**B-box and SPRY domain containing (BSPRY), Bos taurus**

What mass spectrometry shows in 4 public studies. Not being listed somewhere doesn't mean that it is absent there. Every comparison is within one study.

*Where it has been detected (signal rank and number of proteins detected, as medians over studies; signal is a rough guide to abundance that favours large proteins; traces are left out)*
submandibular gland [#1800 of 3100 (1 study)]
kidney [#2800 of 5200 (1 study)]

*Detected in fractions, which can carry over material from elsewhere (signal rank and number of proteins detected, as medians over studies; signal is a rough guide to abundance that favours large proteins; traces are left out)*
milk, extracellular vesicles [#130 of 500 (1 study)]
seminal plasma, extracellular vesicles [#320 of 1800 (1 study)]